## SAOUHSC_00847 (ABC transporter, ATP-binding protein, putative), Staphylococcus aureus

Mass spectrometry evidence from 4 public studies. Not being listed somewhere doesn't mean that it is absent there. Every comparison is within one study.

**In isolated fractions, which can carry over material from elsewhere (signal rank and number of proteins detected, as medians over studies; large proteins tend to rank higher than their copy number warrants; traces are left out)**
* cultured cells, cell surface  #180 of 750 (1 study)

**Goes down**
* ciprofloxacin-resistant Staphylococcus aureus (strain NCTC 8325 background) | A549 cell infection environment vs TSB medium | 2.4x (n=3)
* ciprofloxacin-sensitive Staphylococcus aureus (strain NCTC 8325 background) | A549 cell infection environment vs TSB medium | 1.9x (n=3)
* Staphylococcus aureus USA300 JE2 strains grown in Mueller-Hinton broth | monensin-resistant mutant 4 vs susceptible parent strain | 1.4x (n=2)

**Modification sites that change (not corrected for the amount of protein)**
* S148 phosphorylation (Q2FZY7): Staphylococcus aureus NCTC 8325 cells | acidic pH 5.5 vs pH 7.4, wild type | 2.1x lower (n=4)